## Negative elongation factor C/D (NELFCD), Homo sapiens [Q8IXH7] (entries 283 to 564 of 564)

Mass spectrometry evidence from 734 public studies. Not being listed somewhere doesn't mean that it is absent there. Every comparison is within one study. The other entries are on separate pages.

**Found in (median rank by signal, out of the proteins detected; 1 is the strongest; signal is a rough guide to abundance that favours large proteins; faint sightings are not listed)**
* H1792 cells	#1900 of 2900 (1 study)
* teratoma	#2100 of 3400 (1 study)
* placenta barrier model	#3000 of 7000 (1 study)
* neuroblastoma cells	#2200 of 3800 (1 study)
* Huh7 cells (Homo sapiens with SARS coronavirus)	#2900 of 6500 (1 study)
* double-positive cells	#2700 of 5800 (1 study)
* colon cancer cells	#2800 of 6100 (1 study)
* Huh7 cells (Homo sapiens with MERS coronavirus)	#3000 of 6900 (1 study)
* endothelial colony forming cells	#3300 of 8300 (1 study)
* 293T cells	#3100 of 7600 (1 study)
* SK-MEL-2 cells	#2900 of 6600 (1 study)
* T-REx-293 cells	#3000 of 7100 (2 studies, 2400 to 3700)
* CD8+ T cells	#2000 of 2900 (1 study)
* Huh1 cells	#2800 of 5900 (2 studies, 2600 to 3000)
* SKOV3-IP1 cells	#2900 of 6300 (1 study)
* 293T cells (Homo sapiens with Severe acute respiratory syndrome coronavirus 2)	#3200 of 7600 (1 study)
* fibroblasts (Homo sapiens with Murine respirovirus)	#3100 of 7300 (1 study)
* Huh7 cells (Homo sapiens with Severe acute respiratory syndrome coronavirus 2)	#3200 of 7600 (1 study)
* MEG-01 cells	#3100 of 7300 (2 studies, 2900 to 3400)
* SIG-M5 cells	#2800 of 5800 (1 study)
* bladder cancer cell lines	#2600 of 4900 (1 study)
* THP-1 cells (Homo sapiens with Semliki Forest virus)	#2600 of 4900 (1 study)
* RH36 cells	#2400 of 4300 (1 study)
* cancer cell lines	#3100 of 6900 (2 studies, 1300 to 4800)
* CCRF-CEM cells	#2200 of 3600 (1 study)
* fibroblasts	#3200 of 7300 (3 studies, 3100 to 3300)
* lentoid bodies	#3400 of 8700 (1 study)
* lung endothelial cells	#3400 of 8500 (1 study)
* KBM-7 cells	#3200 of 7500 (1 study)
* A549 cells	#3200 of 7300 (18 studies, middle half 2800 to 3600)
* pancreatic duct-like organoids	#2400 of 4200 (1 study)
* pluripotent stem cell-derived neurons	#2400 of 4100 (1 study)
* Ishikawa cells	#2700 of 5400 (2 studies, 2400 to 3000)
* embryonic stem cells	#3200 of 7200 (5 studies, 2300 to 5200)
* OV81.2 cells	#3200 of 7200 (1 study)
* CD8+ CAR-T cells	#3000 of 6400 (1 study)
* HPAF-II cells	#2600 of 4900 (1 study)
* PL-21 cells	#2800 of 5700 (1 study)
* MCF10A cells	#3200 of 7200 (5 studies, 1600 to 3700)
* DKFZ-BT66 cells	#2800 of 5700 (1 study)
* cancer-associated fibroblasts	#3100 of 6700 (2 studies, 2300 to 3900)
* regulatory T cells	#2100 of 3100 (1 study)
* Caco-2 cells (Homo sapiens with Severe acute respiratory syndrome coronavirus 2)	#2700 of 5100 (4 studies, 2000 to 3100)
* neurons	#2900 of 5800 (1 study)
* OCI-AML2 cells	#2800 of 5200 (2 studies, 2600 to 2900)
* BeWo b30 cells	#2400 of 4000 (1 study)
* low-grade serous ovarian cancer cells	#2200 of 3400 (1 study)
* jejunal mucosa	#3000 of 6400 (1 study)
* BxPC-3 cells	#2200 of 3400 (2 studies, 2200 to 2300)
* liver endothelial cells	#3500 of 8400 (1 study)
* cultured breast cell line	#3200 of 6900 (1 study)
* SNU-423 cells	#3100 of 6600 (1 study)
* AML cells	#2900 of 5800 (4 studies, 2600 to 4300)
* midbrain organoids	#3000 of 6300 (1 study)
* lung	#3800 of 9800 (2 studies, 3400 to 4300)
* NCI-H2030 cells	#3100 of 6200 (1 study)
* cortical organoids	#2700 of 4800 (3 studies, 1600 to 4200)
* A-498 cells	#3300 of 7400 (1 study)
* CD3+ T cells	#2200 of 3100 (1 study)
* LOUCY cells	#2300 of 3600 (1 study)
* tonsil	#2800 of 5000 (1 study)
* cardiac organoids	#2700 of 5000 (2 studies, 1800 to 3700)
* A549 cells (Homo sapiens with Influenza A virus)	#3700 of 8800 (2 studies, 3200 to 4100)
* pancreatic tumor	#3500 of 8200 (2 studies, 2800 to 4300)
* iPSC-derived astrocytes (Homo sapiens with JC polyomavirus)	#3400 of 7600 (1 study)
* giant cell tumor of bone cells	#3300 of 7000 (1 study)
* BT40 cells	#2700 of 4600 (1 study)
* bone marrow plasma cells	#3000 of 5900 (1 study)
* epidermis of skin equivalent	#2400 of 3700 (1 study)
* HCCLM3 cells	#3000 of 5800 (1 study)
* intestinal organoid monolayers (Homo sapiens with microbial community)	#3100 of 6300 (1 study)
* iPSC-derived microglia	#3200 of 6700 (2 studies, 3000 to 3500)
* iPSC-derived retinal pigment epithelium	#3400 of 7600 (1 study)
* P12-ICHIKAWA cells	#2300 of 3300 (1 study)
* LPS141 cells	#3200 of 6600 (1 study)
* MOLT-16 cells	#2300 of 3400 (1 study)
* cardiac endothelial cells	#3600 of 8400 (1 study)
* adrenal gland	#3300 of 6900 (2 studies, 2800 to 3800)
* osteosarcoma cells	#3300 of 7100 (1 study)
* blood outgrowth endothelial cells	#3600 of 8300 (1 study)
* NCI-H292 cells	#3100 of 6000 (1 study)
* LS174T cells	#3100 of 6000 (1 study)
* THP-1 macrophages	#2900 of 5200 (2 studies, 2200 to 3600)
* iPSC-derived dopaminergic neurons	#3700 of 8800 (1 study)
* exocrine pancreas	#3000 of 5800 (2 studies, 2900 to 3200)
* blood neutrophils	#2600 of 4100 (3 studies, 2600 to 3000)
* HSMM-C3 cells	#2600 of 4100 (1 study)
* A549 cells (Homo sapiens with Influenza B virus)	#3000 of 5300 (1 study)
* iPSC-derived neurons	#3400 of 6900 (5 studies, 2200 to 3700)
* pluripotent stem cells	#3000 of 5600 (1 study)
* H9 embryonic stem cells	#2700 of 4600 (1 study)
* NT2-D1 cells	#2800 of 4800 (1 study)
* cholangiocytes	#3500 of 7500 (1 study)
* articular chondrocytes	#3500 of 7200 (1 study)
* DKFZ-BT40 cells	#3100 of 5600 (1 study)
* TT cells	#3700 of 8100 (1 study)
* N/TERT keratinocytes	#2800 of 4700 (1 study)
* keratinocytes	#2700 of 4200 (2 studies, 2400 to 3000)
* stem cell-derived cardiomyocyte aggregates	#2600 of 4000 (1 study)
* U251 cells	#3000 of 5400 (1 study)
* HPNE cells	#2900 of 4900 (1 study)
* HEL cells	#3000 of 5500 (1 study)
* esophagus	#3200 of 5900 (2 studies)
* neutrophils	#2900 of 5000 (1 study)
* dentate gyrus	#2900 of 4900 (1 study)
* LM3 cells	#3000 of 5300 (1 study)
* HCC1937 cells	#2600 of 4100 (1 study)
* iPSC-derived cardiomyocytes	#3300 of 6400 (4 studies, 1800 to 3900)
* fibroblasts (Homo sapiens with human cytomegalovirus)	#3400 of 6600 (1 study)
* SU.86.86 cells	#3700 of 7900 (1 study)
* breast	#3400 of 6600 (2 studies, 3300 to 3500)
* umbilical vein endothelial cells	#3200 of 5900 (3 studies, 2000 to 3400)
* colon mucosa	#3000 of 4900 (1 study)
* brain microvascular endothelial cells	#3400 of 6300 (2 studies, 3300 to 3400)
* RC-K8 cells	#3700 of 7800 (1 study)
* AGS cells	#3100 of 5300 (3 studies, 2200 to 3100)
* vertebra	#3200 of 5700 (1 study)
* H4 cells	#3100 of 5100 (1 study)
* HFFF-TERT fibroblasts (Homo sapiens with Human betaherpesvirus 5)	#3600 of 7000 (2 studies, 3100 to 4100)
* liver	#3600 of 7000 (3 studies, 1500 to 3700)
* HLE-B3 cells	#3000 of 4600 (1 study)
* pancreatic islets	#3600 of 6900 (1 study)
* anterior lens capsule	#3200 of 5500 (1 study)
* MDA-MB-415 cells	#2800 of 4000 (1 study)
* foreskin fibroblasts	#3700 of 7200 (1 study)
* retinal pigment epithelium	#3700 of 7100 (1 study)
* KM12L4a cells	#3300 of 5600 (1 study)
* kidney tubular epithelial cells	#4200 of 9200 (1 study)
* jejunal enterocytes	#3400 of 6200 (1 study)
* monocyte-derived macrophages	#3500 of 6300 (2 studies, 3300 to 3600)
* hESC-derived organoids	#3700 of 7200 (1 study)
* renal proximal tubular epithelial cells (Homo sapiens with BK polyomavirus)	#3500 of 6400 (1 study)
* pancreas	#3500 of 6300 (2 studies, 3000 to 4000)
* iPSC-derived astrocytes	#3700 of 6900 (3 studies, 2200 to 4800)
* SCC13 cells	#2900 of 4400 (1 study)
* renal proximal tubular epithelial cells	#3600 of 6400 (1 study)
* transplanted colon organoids	#3100 of 4700 (1 study)
* kidney	#3200 of 5200 (2 studies, 2500 to 4000)
* endothelial cells	#3000 of 4300 (1 study)
* colorectal cancer organoids	#3600 of 6300 (2 studies, 3500 to 3600)
* brain organoids (Homo sapiens with Oropouche virus)	#3300 of 5200 (1 study)
* kidney cortex	#3500 of 6200 (1 study)
* ovarian clear cell carcinoma cells	#3500 of 6100 (1 study)
* induced neurons	#4000 of 7600 (3 studies, 3100 to 4100)
* peripheral blood mononuclear cells	#3600 of 6300 (3 studies, 1300 to 3700)
* PANC-1 cells	#3900 of 7200 (4 studies, 2600 to 4600)
* lung microvascular endothelial cells	#3100 of 4600 (1 study)
* colon goblet cells	#3800 of 6800 (1 study)
* breast tumor	#3100 of 4600 (1 study)
* heart left ventricle	#3400 of 5500 (1 study)
* BT-549 cells	#3600 of 5900 (2 studies, 2300 to 4900)
* WM239A cells	#4000 of 7200 (1 study)
* enteroids	#3700 of 6300 (1 study)
* SCaBER cells	#3500 of 5400 (1 study)
* liver metastasis	#4000 of 7000 (1 study)
* HUVEC-CS cells	#3700 of 5900 (1 study)
* LNCaP AI cells	#3900 of 6700 (1 study)
* HFFF2 cells (Homo sapiens with Human betaherpesvirus 5)	#4000 of 6800 (1 study)
* GP2d cells	#3800 of 6200 (1 study)
* bone marrow mesenchymal stem cells	#4100 of 7100 (1 study)
* skull	#3500 of 5100 (1 study)
* iPSC-derived midbrain dopaminergic neurons	#4000 of 6800 (2 studies, 3800 to 4300)
* synovial membrane	#4100 of 7000 (1 study)
* A549-ACE2 cells (Homo sapiens with Severe acute respiratory syndrome coronavirus 2)	#3800 of 5700 (3 studies, 2500 to 4000)
* A549-ACE2 cells	#3800 of 5700 (3 studies, 2300 to 4000)
* dermal fibroblasts	#3900 of 5800 (3 studies, 3800 to 5000)
* vertebra bone marrow	#3800 of 5400 (1 study)
* A549-ACE2 cells (Homo sapiens with Severe acute respiratory syndrome-related coronavirus)	#3900 of 5700 (1 study)
* RCC4 cells	#4100 of 6300 (1 study)
* microglia	#4500 of 7200 (1 study)
* skin organoid epidermis	#4400 of 7100 (1 study)
* K029A cells	#4300 of 6600 (1 study)
* HFFF2 cells	#4300 of 6700 (1 study)
* myocardium	#4200 of 6000 (1 study)
* OV231 cells	#4600 of 7200 (1 study)
* iPSC-derived macrophages	#5200 of 9100 (1 study)
* synovial fibroblasts	#4200 of 6000 (1 study)
* PEO1 cells	#4300 of 6300 (1 study)
* osteoblasts	#4700 of 7100 (1 study)
* mesenchymal stem cells	#4800 of 7500 (1 study)
* kidney tubulointerstitium	#4600 of 6800 (1 study)
* A549-hACE2 cells	#4600 of 6700 (1 study)
* A549-hACE2 cells (Homo sapiens with Severe acute respiratory syndrome coronavirus 2)	#4700 of 6700 (1 study)
* HFFF-TERT fibroblasts (Homo sapiens with human cytomegalovirus)	#5100 of 7300 (1 study)

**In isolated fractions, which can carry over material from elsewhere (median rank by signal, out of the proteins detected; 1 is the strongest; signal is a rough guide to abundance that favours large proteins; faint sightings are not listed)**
* HEK293F cells, nucleus	#480 of 5100 (1 study)
* naive pluripotent stem cells, chromatin	#910 of 5600 (1 study)
* P493-6 cells, membranes	#670 of 2700 (1 study)
* HEK293F cells, cytoplasm	#1400 of 5700 (1 study)
* IMR-90 cells, insoluble fraction	#1600 of 7300 (1 study)
* HEK293 cells, chromatin	#1300 of 4500 (1 study)
* MDA-MB-231 cells, nucleus	#1300 of 4600 (1 study)
* fibroblasts, nucleus (Homo sapiens with Murine respirovirus)	#1700 of 6600 (1 study)
* fibroblasts, nucleus	#1700 of 6600 (1 study)

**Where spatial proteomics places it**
* nucleus	U2OS cells, NCI-H1975 cells, NCI-H2009 cells, Flp-In 293 cells, HEK293 cells, CFBE41o- cells
* nucleosol	HCC827 cells, MCF7 cells, NCI-H322 cells

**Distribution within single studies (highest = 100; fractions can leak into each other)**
* HCC1599 cells 100, HCC2157 cells 80, MDA-MB-453 cells 70, SUM185PE cells 65, down to MDA-MB-468 cells 48
* RKO cells 100, HT-29 cells 74, induced pluripotent stem cells 55
* HL-60 cells 100, NB4 cells 94, MM6 cells 93, SKM-1 cells 86, down to PL-21 cells 44
* COR-L24 cells 100, KYSE-270 cells 89, TT cells 50, SU.86.86 cells 47
* HCT116 cells 100, HEK293T cells 78, U2OS cells 68, RPE1 cells 44
* Hep3B cells 100, Huh7 cells 99, HepG2 cells 97, PH5CH hepatocytes 93, down to SNU-387 cells 48
* MCF7 cells 100, K562 cells 67, Jurkat cells 65, SK-MEL-2 cells 62, down to A431 cells 41
* Panc 10.05 cells 100, AsPC-1 cells 89, HPAC cells 53, MIA PaCa-2 cells 45, down to SW1990 cells 41
* Hep3B cells 100, Huh7 cells 99, HepG2 cells 97, PH5CM-LTb1 cells 97, down to SNU-387 cells 48
* fractions of HEK293T cells: whole 100, microsomes 69, REEP5-positive ER membrane vesicles 47

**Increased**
* PeS-9 (4 µM, 48 h) vs DMSO vehicle [human 22Rv1 prostate cancer cells]: 2.1x (n=3)
* HIV-1 and SARS-CoV-2 co-infection vs mock [primary human brain astrocytes cultured from healthy cortical tissue]: 1.5x (n=3)
* paraquat (100 µM, 24 h) vs untreated [primary human brain microvascular endothelial cells]: 7.2x (n=3)
* triple-negative breast tumor vs matched adjacent non-tumor tissue [surgically resected breast tissue from patients with triple-negative breast cancer]: 1.8x (n=9)
* conversion into adipocyte-like cells vs non-converted fibroblasts [normal human dermal fibroblasts cultured in vitro]: 17x (n=6)
* heat shock vs control [crude chromatin fraction of human HEK293 cells]: 3.9x (n=3)
* heat shock followed by recovery vs control [crude chromatin fraction of human HEK293 cells]: 3.2x (n=3)
* hypoxia (1% O2, 1 week) vs normoxia (21% O2) [human HEK293 wild-type cells]: 1.7x (n=3)
* OX40L overexpression vs wild type [human HEK293T cells]: quantified only in OX40L cells (n=4)
* iPSC 201B7 vs parental dermal fibroblasts [human induced pluripotent stem cells 201B7 vs human dermal fibroblasts HDF1388 in culture]: 2.3x (n=3)
* HSV-1 (MOI 1, 5 days) vs mock infection [human iPSC-derived (KOLF2.1J) neurons differentiated for 21 days]: 1.6x (n=3)
* chronic BRAF-inhibitor resistant vs parental, both DMSO-treated [human K029A melanoma cells]: 1.4x (n=3)
* hepatocellular carcinoma tumor vs adjacent non-tumor tissue [liver tissue from patients with hepatocellular carcinoma]: 1.9x (n=124)
* MDA-MB-231 triple-negative breast cancer cells vs non-tumorigenic MCF-10A cells [human MDA-MB-231 breast cancer cells vs human MCF-10A breast epithelial cells]: 4x (n=9)
* 5 uM brequinar (7 days) vs DMSO [human PaTu-8902 pancreatic cancer cells]: 1.3x (n=3)

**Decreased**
* 6 Gy irradiation (48 h) vs untreated, in PBRM1 knockout cells [human 1BR3-hTERT immortalized fibroblasts]: 1.3x (n=2)
* dBET6-resistant vs parental [human A1847 ovarian cancer cells]: 1.8x (n=4)
* thalidomide-degrader-resistant vs parental [human A1847 ovarian cancer cells]: 1.9x (n=4)
* EBV infection (28 days) vs uninfected [primary B cells isolated from human peripheral blood and cultured]: 1.4x (n=3)
* STM METTL3 inhibitor vs DMSO [cultured human cells]: 1.3x (n=4)
* menadione vs untreated [human DU145 prostate cancer cells]: 1.6x (n=4)
* CSC-enriched spheroids in serum-free 3D culture vs adherent parental cells in serum-containing medium [human HCT116 colorectal cancer cells]: 1.9x (n=3)
* MRPS31 knockout vs wild type [human HEK293 cells]: 1.6x (n=4)
* narciclasine (24 h) vs DMSO [human HMC3 microglial cells]: 1.7x (n=3)
* Ngn2-induced neurons (18 days) vs hiPSCs [human hiPSC-derived Ngn2-induced neurons vs human hiPSCs]: 2.1x (n=2)
* 9 days of differentiation vs undifferentiated iPSCs [human iPSC-derived NGN2-induced glial-free excitatory neurons (igNeurons) differentiated from iPSCs]: 4.4x (n=3)
* day 40 neurons vs undifferentiated iPSCs [human iPSC-derived NGN2-induced glial-free excitatory neurons (igNeurons) differentiated from iPSCs]: 5.7x (n=3)
* day 60 vs day 5 of maturation, cTnC D65A mutant [human iPSC-derived cardiomyocytes]: 2.9x (n=3)
* day 7 of neuronal differentiation vs undifferentiated iPSCs [human KOLF2.1J iPSCs differentiated into neurons in culture]: 2.7x (n=5)
* day 10 of neuronal differentiation vs undifferentiated iPSCs [human KOLF2.1J iPSCs differentiated into neurons in culture]: 2.5x (n=5)
* day 14 of neuronal differentiation vs undifferentiated iPSCs [human KOLF2.1J iPSCs differentiated into neurons in culture]: 2.8x (n=5)
* day 21 of neuronal differentiation vs undifferentiated iPSCs [human KOLF2.1J iPSCs differentiated into neurons in culture]: 3.9x (n=5)
* day 28 of neuronal differentiation vs undifferentiated iPSCs [human KOLF2.1J iPSCs differentiated into neurons in culture]: 6x (n=5)
* heat shock (0 h recovery) vs mock shock [NP-40-soluble proteins of human K562 cells]: 2x (n=3)
* heat shock (1 h recovery) vs mock shock [NP-40-soluble proteins of human K562 cells]: 1.8x (n=3)
* heat shock (2 h recovery) vs mock shock [NP-40-soluble proteins of human K562 cells]: 1.9x (n=3)
* heat shock (3 h recovery) vs mock shock [NP-40-soluble proteins of human K562 cells]: 1.7x (n=3)
* palbociclib (7 days) vs DMSO, in serum-containing medium [human MDA-MB-231 breast cancer cells]: 1.9x (n=2)
* palbociclib (7 days) vs DMSO, serum-free medium for the last 24 h [human MDA-MB-231 breast cancer cells]: 1.8x (n=3)
* doxycycline-induced CDS2 knockout vs DMSO vehicle [human OMM2.5 uveal melanoma cells expressing Cas9 with a doxycycline-inducible CDS2 sgRNA]: 1.4x (n=3)
* PC3 prostate cancer cells vs benign RWPE-1 cells, both in MEM [human PC3 prostate cancer cells vs human RWPE-1 benign prostate epithelial cells]: 1.6x (n=3)
* day 18 vs day 0 of neuronal induction, 2D culture [human ReNcell neural stem cells differentiated into neurons]: 1.6x (n=2)
* retinoic acid in 10% FBS for 6 days vs undifferentiated [human SH-SY5Y neuroblastoma cells]: 1.7x (n=3)
* MZ1-resistant vs parental [human SUM159 breast cancer cells]: 1.6x (n=4)
* aging vs control [human WI-38 fibroblast cells]: 1.9x

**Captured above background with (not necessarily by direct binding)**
* HA-EDEM2 pull-down vs empty vector pull-down [anti-HA pull-downs from human A375 melanoma cells]: 4.1x (n=3)
* BirA*-TLK2 pull-down vs BirA* alone [streptavidin pull-downs of biotinylated proteins from human AD-293 cells transiently expressing BirA* fusions, grown with biotin]: 7.8x (n=9)
* BirA*-METTL3 (N-terminal) pull-down vs BirA* alone [streptavidin BioID pull-downs from human HEK293 T-REx Flp-In cells]: 2.3x (n=4)
* anti-FLAG (FLAG-TCF7L1) pull-down vs IgG control [chromatin immunoprecipitates from doxycycline-induced human H9-TCF7L1 embryonic stem cells]: quantified only in FLAG-TCF7L1 (n=3)
* BirA*-LSD1 pull-down vs BirA*-NLS [streptavidin pull-downs from human HEK293T cells transiently expressing BirA* fusion proteins]: 2.8x (n=3)
* BirA*-PHF21A pull-down vs BirA*-NLS [streptavidin pull-downs from human HEK293T cells transiently expressing BirA* fusion proteins]: 3x (n=3)
* PSMA4-BirA* pull-down vs BirA* alone [streptavidin pull-downs from human HEK293T (Flp-In T-REx 293) cells with tetracycline-induced expression of the biotin ligase BirA*, grown with biotin]: 3.1x (n=4)
* PSMC2-BirA* pull-down vs BirA* alone [streptavidin pull-downs from human HEK293T (Flp-In T-REx 293) cells with tetracycline-induced expression of the biotin ligase BirA*, grown with biotin]: 5x (n=4)
* 3xFLAG-DIDO2 pull-down vs empty vector [anti-FLAG pull-downs from human HEK293T cells transiently transfected with 3xFLAG constructs]: 2.1x (n=3)
* 3xFLAG-DIDO2 ΔN pull-down vs empty vector [anti-FLAG pull-downs from human HEK293T cells transiently transfected with 3xFLAG constructs]: 2.4x (n=3)
* split TurboID tau repeat domain proximity labeling vs mock transfection [streptavidin pull-downs of biotinylated proteins from human HEK293T cells]: quantified only in split TurboID TauRD (n=6)
* EV RNA-tagged pull-down vs control, 3 h co-incubation [RNA-binding protein pull-downs from human Jurkat T cells co-incubated with EVs from RBE cells]: 12x (n=3)
* EV RNA-tagged pull-down vs control, 5 h co-incubation [RNA-binding protein pull-downs from human Jurkat T cells co-incubated with EVs from RBE cells]: 4.4x (n=3)
* anti-ER pull-down vs rabbit IgG, both Nutlin-treated [RIME pull-downs from human MCF7 cells]: 2.2x (n=4)
* StcE E447D pull-down vs unenriched lysate [StcE E447D mucin pull-downs from human OVCAR-3 ovarian cancer cell lysate vs human OVCAR-3 ovarian cancer cell lysate]: 10x (n=3)
* 5' cap ssRNA vs 5' hydroxyl ssRNA [nucleic acid affinity pull-downs from lysates of human THP-1 cells]: quantified only in ssRNA-CAP (n=3)
* 5' cap0 ssRNA vs 5' hydroxyl ssRNA [nucleic acid affinity pull-downs from lysates of human THP-1 cells]: quantified only in ssRNA-CAP0 (n=3)
* 5' cap1 ssRNA vs 5' hydroxyl ssRNA [nucleic acid affinity pull-downs from lysates of human THP-1 cells]: quantified only in ssRNA-CAP1 (n=3)
* NS5 BioID vs negative control [BioID proximity-labelled proteins from human T-REx HEK293 cells]: 9x (n=4)
* SUMO2/3 pull-down vs IgG control pull-down, vehicle-treated [RIME chromatin pull-downs from human VCaP cells]: 17x (n=3)

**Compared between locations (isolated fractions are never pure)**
* blood outgrowth endothelial cells vs umbilical vein endothelial cells, both untreated [Homo sapiens]: 1.6x lower (n=3)
* nucleus vs cytosol, resting cells [Homo sapiens CD4+ T cells]: 2.2x higher (n=3)
* isolated cerebral vessels vs bulk cortical tissue [cortical brain tissue of healthy adult humans]: 11x higher (n=4)
* foreskin fibroblasts vs H9 embryonic stem cells [Homo sapiens]: 1.6x lower (n=3)
* foreskin fibroblasts vs HS980 embryonic stem cells [Homo sapiens]: 1.6x lower (n=3)
* nuclear fraction vs cytoplasmic fraction [Homo sapiens HEK293F cells]: 4.2x higher (n=4)
* microsomes vs cell lysate [human HEK293T cells expressing cleavable epitope-tagged REEP5]: 1.5x lower (n=3)
* HUVECs vs iPSCs [Homo sapiens]: 1.9x lower (n=3)
* CD44-negative GLAST-negative oligodendrocyte-like cells vs CD44-positive GLAST-positive astrocyte-like cells [sorted cells of the IDH1-mutant astrocytoma-derived line LGG275 after growth factor withdrawal]: 1.8x higher (n=3)
* hSYN1::dTomato+ neurons vs SOX2::EGFP+ progenitors at day 40 [Homo sapiens]: 1.4x lower (n=3)
* RKO cells vs iPSCs [Homo sapiens]: 1.8x higher (n=3)
* whole adipose tissue vs stromal vascular fraction [Homo sapiens]: quantified only in Stromal vascular fraction (n=7)